# Zymomonas mobilis TonB-dependent receptor (ZMO0128)

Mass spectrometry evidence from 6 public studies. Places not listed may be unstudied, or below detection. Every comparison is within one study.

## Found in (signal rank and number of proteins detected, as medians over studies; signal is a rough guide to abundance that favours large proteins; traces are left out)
• cultured cells [#370 of 1500 (5 studies, 130 to 800)]

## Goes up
• Zymomonas mobilis ZM4 cells grown in minimal medium with glucose vs Zymomonas mobilis ZM4 cells grown in rich medium with glucose; minimal vs rich medium, anaerobic, growth phase: 4.6x (n=3)
• Zymomonas mobilis ZM4 cells grown in minimal medium with glucose vs Zymomonas mobilis ZM4 cells grown in rich medium with glucose; minimal vs rich medium, anaerobic, stationary phase: 5.5x (n=3)

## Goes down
• xylose-utilizing Zymomonas mobilis 2032 cells fermenting synthetic hydrolysate; lignocellulose-derived inhibitors vs none, mid-glucose phase: 2.7x (n=3)
• extracellular fraction (culture supernatant) of Zymomonas mobilis ZM4 expressing Caulobacter crescentus glycosyl hydrolase GH3; sucrose-adapted growth vs glucose growth: 1.7x (n=3)
• Zymomonas mobilis ZM4 cells grown in rich medium with glucose; aerobic vs anaerobic growth, rich medium, growth phase: 2.7x (n=3)
• Zymomonas mobilis ZM4 cells grown in rich medium with glucose; aerobic vs anaerobic growth, rich medium, stationary phase: 3.8x (n=3)
• Zymomonas mobilis ZM4 cultures grown anaerobically; 25% hydrolysate vs minimal medium: 2.8x (n=3)
• Zymomonas mobilis ZM4 cultures grown anaerobically; 50% hydrolysate vs minimal medium: 4.5x (n=3)
• Zymomonas mobilis ZM4 cultures grown anaerobically; 100% hydrolysate vs minimal medium: 20x (n=3)
• Zymomonas mobilis ZM4 cultures grown anaerobically; 0.8 M ethanol vs untreated minimal medium: 1.5x (n=3); this study has 2 more such comparisons